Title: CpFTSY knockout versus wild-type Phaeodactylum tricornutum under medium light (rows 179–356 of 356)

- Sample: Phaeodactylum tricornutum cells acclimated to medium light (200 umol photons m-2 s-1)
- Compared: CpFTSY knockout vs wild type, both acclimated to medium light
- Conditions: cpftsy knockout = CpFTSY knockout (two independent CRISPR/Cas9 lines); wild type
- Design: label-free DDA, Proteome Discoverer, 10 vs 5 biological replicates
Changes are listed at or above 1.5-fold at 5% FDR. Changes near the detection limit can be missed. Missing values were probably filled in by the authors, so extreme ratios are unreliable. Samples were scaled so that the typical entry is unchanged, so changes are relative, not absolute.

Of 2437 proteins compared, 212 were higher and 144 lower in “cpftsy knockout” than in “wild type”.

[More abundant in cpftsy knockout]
Uncharacterized protein (Phatr2_43729): 2.1-fold, 10/10 agree, q=0.03; submitted name: Tic22 protein (Phatr2_54590): 2.1-fold, 10/10 agree, q=0.006; Malic enzyme (Phatr2_54082): 2.1-fold, 10/10 agree, q=0.02; NAD-dependent epimerase/dehydratase domain-containing protein (Phatr2_17671): 2.1-fold, 10/10 agree, q=0.04; Uncharacterized protein (Phatr2_42457): 2-fold, 10/10 agree, q=0.006; Cell division cycle protein 48 (Phatr2_36597): 2-fold, 10/10 agree, q=0.003; Peptidase M16C associated domain-containing protein (Phatr2_232): 2-fold, 10/10 agree, q=0.01; submitted name: Xanthine/uracil permease (Phatr2_17344): 2-fold, 10/10 agree, q=0.02; Very-long-chain (3R)-3-hydroxyacyl-CoA dehydratase (Phatr2_44831): 2-fold, 10/10 agree, q=0.02; Heat shock protein 70 (Phatr2_21519): 2-fold, 10/10 agree, q=0.002; Protein transport protein SEC23 (Phatr2_42673): 2-fold, 10/10 agree, q=0.04; Coatomer subunit epsilon (Phatr2_19093): 2-fold, 9/10 agree, q=0.05; Altered inheritance of mitochondria protein 24, mitochondrial (Phatr2_45623): 2-fold, 10/10 agree, q=0.03; Thioredoxin domain-containing protein (Phatr2_45921): 2-fold, 10/10 agree, q=0.04; 1,3-beta-glucan synthase (Phatr2_9617): 2-fold, 10/10 agree, q=0.02; Transmembrane protein (Phatr2_49850): 2-fold, 10/10 agree, q=0.009; GPI transamidase component PIG-T (Phatr2_49836): 2-fold, 10/10 agree, q=0.008; Enhancer of mRNA-decapping protein 4 C-terminal domain-containing protein (Phatr2_43922): 2-fold, 10/10 agree, q=0.02; Strictosidine synthase conserved region domain-containing protein (Phatr3_EG02640): 2-fold, 10/10 agree, q=0.03; Band 7 domain-containing protein (Phatr2_17332): 1.9-fold, 10/10 agree, q=0.004; Uncharacterized protein (Phatr2_43302): 1.9-fold, 10/10 agree, q=0.04; Magnesium chelatase (Phatr2_13265): 1.9-fold, 10/10 agree, q=0.008; Molecular chaperone DnaJ (Phatr2_13424): 1.9-fold, 10/10 agree, q=0.002; Uncharacterized protein (Phatr2_48315): 1.9-fold, 10/10 agree, q=0.01; Uncharacterized protein (Phatr2_50026): 1.9-fold, 10/10 agree, q=0.04.
submitted name: Calcyclin-binding protein (Phatr2_43058): 1.9-fold, 10/10 agree, q=0.005; Uncharacterized protein (Phatr2_45569): 1.9-fold, 9/10 agree, q=0.03; Myosin motor domain-containing protein (Phatr2_51848): 1.9-fold, 9/10 agree, q=0.04; Thioredoxin-like fold domain-containing protein (Phatr2_7528): 1.9-fold, 10/10 agree, q=0.008; Dynamin N-terminal domain-containing protein (Phatr2_14787): 1.9-fold, 10/10 agree, q=0.01; Delta-aminolevulinic acid dehydratase (Phatr2_41746): 1.9-fold, 9/10 agree, q=0.04; Beta-N-acetylhexosaminidase (Phatr2_45073): 1.9-fold, 10/10 agree, q=0.02; H(+)-exporting diphosphatase (Phatr3_EG02527): 1.9-fold, 10/10 agree, q=0.02; TATA-binding protein interacting (TIP20) domain-containing protein (Phatr2_46608): 1.9-fold, 10/10 agree, q=0.02; Methylmalonate-semialdehyde dehydrogenase (CoA acylating) (Phatr2_23467): 1.9-fold, 10/10 agree, q=0.02; submitted name: Protein fucoxanthin chlorophyll a/c protein (Phatr2_22006): 1.9-fold, 10/10 agree, q=0.01; AMP-dependent synthetase/ligase domain-containing protein (Phatr2_12420): 1.9-fold, 10/10 agree, q=0.007; submitted name: Protein fucoxanthin chlorophyll a/c protein (Phatr2_17766): 1.9-fold, 10/10 agree, q=0.05; 26S proteasome regulatory subunit RPN11 (Phatr2_20227): 1.9-fold, 10/10 agree, q=0.04; J domain-containing protein (Phatr2_18036): 1.9-fold, 10/10 agree, q=0.007; Arginyl-tRNA synthetase (Phatr2_36013): 1.9-fold, 10/10 agree, q=0.03; Mitochondrial carrier protein (Phatr2_13538): 1.9-fold, 9/10 agree, q=0.04; Uncharacterized protein (Phatr2_42529): 1.9-fold, 10/10 agree, q=0.03; Uncharacterized protein (Phatr2_16334): 1.8-fold, 10/10 agree, q=0.03; Lipase (Phatr2_49386): 1.8-fold, 10/10 agree, q=0.02; submitted name: Zeaxanthin epoxidase (Phatr2_45845): 1.8-fold, 10/10 agree, q=0.05; Protein kinase domain-containing protein (Phatr2_13150): 1.8-fold, 10/10 agree, q=0.04; V-type proton ATPase subunit a (Phatr2_28794): 1.8-fold, 10/10 agree, q=0.004; Acetyl-CoA carboxylase (Phatr2_55209): 1.8-fold, 9/10 agree, q=0.05; submitted name: Protein fucoxanthin chlorophyll a/c protein (Phatr2_22395): 1.8-fold, 10/10 agree, q=0.03.
Peptidyl-prolyl cis-trans isomerase (Phatr2_18274): 1.8-fold, 10/10 agree, q=0.02; Cytochrome b-c1 complex subunit Rieske, mitochondrial (Phatr2_12233): 1.8-fold, 10/10 agree, q=0.02; Methyltransferase FkbM domain-containing protein (Phatr2_45058): 1.8-fold, 10/10 agree, q=0.04; submitted name: Purine permease (Phatr2_52619): 1.8-fold, 9/10 agree, q=0.01; Uncharacterized protein (Phatr2_38174): 1.8-fold, 10/10 agree, q=0.02; DAGKc domain-containing protein (Phatr2_44806): 1.8-fold, 10/10 agree, q=0.008; Threonine dehydratase (Phatr2_49047): 1.8-fold, 10/10 agree, q=0.04; Glycerol-3-phosphate dehydrogenase (Phatr2_38067): 1.8-fold, 10/10 agree, q=0.009; Uncharacterized protein (Phatr2_49718): 1.8-fold, 10/10 agree, q=0.02; Methyltransferase type 11 domain-containing protein (Phatr2_33530): 1.7-fold, 10/10 agree, q=0.01; submitted name: Fucoxanthin chlorophyll a/c protein, deviant (Phatr3_EG00416): 1.7-fold, 10/10 agree, q=0.009; ABC transporter domain-containing protein (Phatr2_23497): 1.7-fold, 10/10 agree, q=0.02; Ferrochelatase (Phatr2_26952): 1.7-fold, 10/10 agree, q=0.05; Prokaryotic-type class I peptide chain release factors domain-containing protein (Phatr2_36081): 1.7-fold, 10/10 agree, q=0.007; Plastid lipid-associated protein/fibrillin conserved domain-containing protein (Phatr2_46758): 1.7-fold, 10/10 agree, q=0.03; Plastid lipid-associated protein/fibrillin conserved domain-containing protein (Phatr2_46172): 1.7-fold, 9/10 agree, q=0.03; submitted name: Aliphatic amidase (Phatr2_54969): 1.7-fold, 9/10 agree, q=0.04; Methyltransferase type 11 domain-containing protein (Phatr2_46770): 1.7-fold, 10/10 agree, q=0.02; Thioredoxin domain-containing protein (Phatr2_14990): 1.7-fold, 9/10 agree, q=0.05; Dihydrolipoyllysine-residue succinyltransferase (Phatr2_40430): 1.7-fold, 10/10 agree, q=0.03; submitted name: Protein heat shock protein (Phatr2_55122): 1.7-fold, 10/10 agree, q=0.009; Ribosomal protein/NADH dehydrogenase domain-containing protein (Phatr2_44596): 1.7-fold, 10/10 agree, q=0.01; Uncharacterized protein (Phatr2_50236): 1.7-fold, 10/10 agree, q=0.02; DNA-directed RNA polymerase subunit (Phatr2_15555): 1.7-fold, 10/10 agree, q=0.04; Transmembrane protein (Phatr2_50544): 1.7-fold, 10/10 agree, q=0.02.
submitted name: Glycolate oxidase (Phatr2_50804): 1.7-fold, 10/10 agree, q=0.04; submitted name: Glyceraldehyde-3-phosphate dehydrogenase (Phatr2_54378): 1.7-fold, 10/10 agree, q=0.03; ABC transporter domain-containing protein (Phatr2_44756): 1.7-fold, 9/10 agree, q=0.04; submitted name: Fucoxanthin chlorophyll a/c protein, lhcf type (Phatr2_25893): 1.7-fold, 10/10 agree, q=0.04; Transmembrane protein (Phatr2_44898): 1.7-fold, 10/10 agree, q=0.009; Urea amidohydrolase (Phatr2_29702): 1.7-fold, 10/10 agree, q=0.03; Uncharacterized protein (Phatr2_31963): 1.7-fold, 10/10 agree, q=0.03; Ammonium transporter (Phatr2_27877): 1.7-fold, 10/10 agree, q=0.01; submitted name: Protein fucoxanthin chlorophyll a/c protein (Phatr2_27278): 1.7-fold, 10/10 agree, q=0.008; submitted name: ER luminal binding protein (Phatr2_54246): 1.7-fold, 10/10 agree, q=0.007; ABC transporter (Phatr2_21548): 1.7-fold, 10/10 agree, q=0.01; Nucleotide exchange factor Fes1 domain-containing protein (Phatr2_47062): 1.7-fold, 10/10 agree, q=0.009; Uncharacterized protein (Phatr2_40031): 1.7-fold, 9/10 agree, q=0.05; Letm1 RBD domain-containing protein (Phatr2_3241): 1.7-fold, 10/10 agree, q=0.04; Heat shock protein 90 (Phatr2_18793): 1.7-fold, 10/10 agree, q=0.02; PRA1 family protein (Phatr2_47212): 1.6-fold, 10/10 agree, q=0.03; NADH dehydrogenase [ubiquinone] flavoprotein 1, mitochondrial (Phatr2_43944): 1.6-fold, 10/10 agree, q=0.04; Dynamin GTPase (Phatr2_54751): 1.6-fold, 10/10 agree, q=0.01; Uncharacterized protein (Phatr2_50498): 1.6-fold, 10/10 agree, q=0.02; Protoporphyrinogen oxidase (Phatr2_31109): 1.6-fold, 10/10 agree, q=0.02; C-terminal processing peptidase (Phatr2_49652): 1.6-fold, 10/10 agree, q=0.03; CMP/dCMP-type deaminase domain-containing protein (Phatr3_EG02528): 1.6-fold, 9/10 agree, q=0.05; Acetyl-coenzyme A synthetase (PHATRDRAFT_bd645): 1.6-fold, 10/10 agree, q=0.03; NADH:ubiquinone reductase (non-electrogenic) (Phatr2_26970): 1.6-fold, 10/10 agree, q=0.008; Uncharacterized protein (Phatr2_43322): 1.6-fold, 10/10 agree, q=0.02.
submitted name: COP9 SigNalosome subunit 1 (Phatr2_54772): 1.6-fold, 10/10 agree, q=0.04; Transmembrane 9 superfamily member (Phatr2_26299): 1.6-fold, 10/10 agree, q=0.03; Plant heme peroxidase family profile domain-containing protein (PHATRDRAFT_48286): 1.6-fold, 10/10 agree, q=0.02; Uncharacterized protein (Phatr2_49642): 1.6-fold, 10/10 agree, q=0.009; Uncharacterized protein (Phatr2_47006): 1.6-fold, 10/10 agree, q=0.005; Methylthioribose-1-phosphate isomerase (Phatr2_23811): 1.6-fold, 10/10 agree, q=0.01; ER membrane protein complex subunit 7 beta-sandwich domain-containing protein (PHATRDRAFT_bd289): 1.6-fold, 10/10 agree, q=0.04; Uncharacterized protein (Phatr2_46792): 1.6-fold, 10/10 agree, q=0.04; submitted name: Regulatory proteasome non-atpase subunit 12 (Phatr2_20434): 1.6-fold, 10/10 agree, q=0.02; Uncharacterized protein (Phatr2_48661): 1.6-fold, 10/10 agree, q=0.03; submitted name: Heat shock protein Hsp90 (Phatr2_55215): 1.5-fold, 10/10 agree, q=0.009; Cleavage and polyadenylation specificity factor (Phatr2_28482): 1.5-fold, 10/10 agree, q=0.02; Non-specific serine/threonine protein kinase (Phatr2_8773): 1.5-fold, 10/10 agree, q=0.03; oligopeptidase A (Phatr2_8670): 1.5-fold, 10/10 agree, q=0.02; submitted name: Regulatory proteasome non-atpase subunit 7 (Phatr2_9910): 1.5-fold, 10/10 agree, q=0.03; Ribosomal protein L46 N-terminal domain-containing protein (Phatr2_37579): 1.5-fold, 10/10 agree, q=0.03; AP-2 complex subunit alpha (Phatr2_54442): 1.5-fold, 10/10 agree, q=0.01; Plastid lipid-associated protein/fibrillin conserved domain-containing protein (Phatr2_32261): 1.5-fold, 10/10 agree, q=0.03; Tetrapyrrole methylase domain-containing protein (Phatr2_12925): 1.5-fold, 10/10 agree, q=0.03; YdbS-like PH domain-containing protein (Phatr2_15371): 1.5-fold, 9/10 agree, q=0.03; Proteasome endopeptidase complex (Phatr2_30003): 1.5-fold, 10/10 agree, q=0.04; Uncharacterized protein (Phatr2_26173): 1.5-fold, 10/10 agree, q=0.02; Uncharacterized protein (Phatr3_EG02440): 1.5-fold, 10/10 agree, q=0.03.

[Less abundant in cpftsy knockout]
Cyclin-dependent kinase 2 homolog (Phatr2_51279): 1.8-fold, 10/10 agree, q=0.007; RRM domain-containing protein (Phatr2_49387): 1.8-fold, 10/10 agree, q=0.007; Uncharacterized protein (Phatr2_46068): 1.8-fold, 10/10 agree, q=0.005; CW-type domain-containing protein (Phatr2_43179): 1.8-fold, 10/10 agree, q=0.03; submitted name: L-serine ammonia-lyase (Phatr2_40621): 1.8-fold, 9/10 agree, q=0.04; submitted name: TRD3 (Phatr2_54558): 1.8-fold, 9/10 agree, q=0.02; Methyltransferase domain-containing protein (Phatr2_39940): 1.8-fold, 10/10 agree, q=0.01; Carbamate kinase (Phatr2_24238): 1.8-fold, 10/10 agree, q=0.003; Sulfate adenylyltransferase (Phatr2_42282): 1.7-fold, 10/10 agree, q=0.003; 40S ribosomal protein S29 (Phatr2_28147): 1.7-fold, 10/10 agree, q=0.04; Asparagine synthase (glutamine-hydrolyzing) (Phatr2_18337): 1.7-fold, 10/10 agree, q=0.01; Fructose-bisphosphatase (Phatr2_31994): 1.7-fold, 10/10 agree, q=0.04; RRM domain-containing protein (Phatr2_43274): 1.7-fold, 9/10 agree, q=0.04; Uncharacterized protein (Phatr2_32272): 1.7-fold, 10/10 agree, q=0.04; submitted name: Oxidoreductase (Phatr2_17487): 1.7-fold, 9/10 agree, q=0.03; NAD-dependent epimerase/dehydratase domain-containing protein (Phatr2_44401): 1.7-fold, 10/10 agree, q=0.006; submitted name: Regulatory proteasome non-atpase subunit 6 (Phatr2_52198): 1.7-fold, 10/10 agree, q=0.004; Brix domain-containing protein (Phatr2_51007): 1.7-fold, 10/10 agree, q=0.04; Glyceraldehyde-3-phosphate dehydrogenase (Phatr2_32747): 1.7-fold, 10/10 agree, q=0.009; Uncharacterized protein (Phatr2_10567): 1.7-fold, 10/10 agree, q=0.007; Alanine racemase N-terminal domain-containing protein (Phatr2_5512): 1.7-fold, 10/10 agree, q=0.008; Peptidase M11 gametolysin domain-containing protein (Phatr2_49604): 1.7-fold, 10/10 agree, q=0.02.
Histidinol dehydrogenase (Phatr2_9654): 1.7-fold, 10/10 agree, q=0.02; 40S ribosomal protein S27 (PHATRDRAFT_bd477): 1.7-fold, 10/10 agree, q=0.02; Uncharacterized protein (PHATRDRAFT_bd1626): 1.7-fold, 10/10 agree, q=0.004; Uroporphyrinogen decarboxylase (Phatr2_16140): 1.7-fold, 10/10 agree, q=0.02; Ferredoxin--nitrite reductase, chloroplastic (Phatr2_12902): 1.6-fold, 10/10 agree, q=0.01; Small ribosomal subunit protein uS13c (rps13): 1.6-fold, 10/10 agree, q=0.003; submitted name: Diaminopimelate decarboxylase (Phatr2_21592): 1.6-fold, 8/10 agree, q=0.05; Small-subunit processome Utp21 domain-containing protein (Phatr2_42495): 1.6-fold, 10/10 agree, q=0.03; 50S ribosomal protein L10 (Phatr2_14715): 1.6-fold, 10/10 agree, q=0.03; Cation-transporting P-type ATPase N-terminal domain-containing protein (Phatr2_23629): 1.6-fold, 10/10 agree, q=0.009; HMG box domain-containing protein (Phatr2_24886): 1.6-fold, 9/10 agree, q=0.05; Dienelactone hydrolase domain-containing protein (Phatr2_13320): 1.6-fold, 10/10 agree, q=0.03; Aminotransferase (Phatr3_EG02660): 1.6-fold, 10/10 agree, q=0.009; Kelch repeat protein (Phatr2_49881): 1.6-fold, 10/10 agree, q=0.01; SGNH hydrolase-type esterase domain-containing protein (PHATRDRAFT_bd1603): 1.6-fold, 10/10 agree, q=0.02; Ribosome production factor 2 homolog (Phatr2_19647): 1.6-fold, 10/10 agree, q=0.04; 40S ribosomal protein S16 (Phatr2_17519): 1.6-fold, 10/10 agree, q=0.005; Elongation factor P (Phatr2_41511): 1.6-fold, 10/10 agree, q=0.009; Large ribosomal subunit protein uL4 C-terminal domain-containing protein (Phatr3_Jdraft977): 1.6-fold, 10/10 agree, q=0.04; NIPSNAP domain-containing protein (Phatr2_49396): 1.6-fold, 10/10 agree, q=0.009; Threonine synthase (Phatr2_35594): 1.5-fold, 10/10 agree, q=0.01; Uncharacterized protein (Phatr2_46522): 1.5-fold, 10/10 agree, q=0.03.
Enoyl reductase (ER) domain-containing protein (Phatr2_30246): 1.5-fold, 10/10 agree, q=0.04; Small ribosomal subunit protein uS9c (rps9): 1.5-fold, 10/10 agree, q=0.009; Uncharacterized protein (Phatr2_43309): 1.5-fold, 10/10 agree, q=0.03; Elongation factor Tu, chloroplastic (tufA): 1.5-fold, 10/10 agree, q=0.01; Phosphoglycerate mutase (Phatr2_17086): 1.5-fold, 10/10 agree, q=0.009; 60S ribosomal protein L12 (Phatr2_28979): 1.5-fold, 10/10 agree, q=0.01; 60S ribosomal protein L38 (Phatr2_19413): 1.5-fold, 10/10 agree, q=0.02; 40S ribosomal protein S14 (Phatr2_50886): 1.5-fold, 10/10 agree, q=0.008; Small ribosomal subunit protein uS10 domain-containing protein (Phatr2_51291): 1.5-fold, 9/10 agree, q=0.05; Methyltransferase domain-containing protein (Phatr2_32132): 1.5-fold, 10/10 agree, q=0.02; 40S ribosomal protein S24 (Phatr2_21323): 1.5-fold, 10/10 agree, q=0.01.